Enoyl-CoA delta isomerase 1 (ECI1), Macaca fascicularis

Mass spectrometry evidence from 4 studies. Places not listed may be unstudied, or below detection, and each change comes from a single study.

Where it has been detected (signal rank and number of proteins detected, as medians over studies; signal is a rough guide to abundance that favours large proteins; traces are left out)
- liver	no. 290 of 4300 (1 study)
- sperm	no. 270 of 1500 (1 study)
- spinal cord	no. 2300 of 5200 (1 study)
- cerebral cortex	no. 2700 of 5300 (1 study)

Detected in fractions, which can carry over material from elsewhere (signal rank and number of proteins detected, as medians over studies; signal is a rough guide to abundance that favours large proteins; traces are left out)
- cerebral cortex, synaptosomes	no. 570 of 7900 (1 study)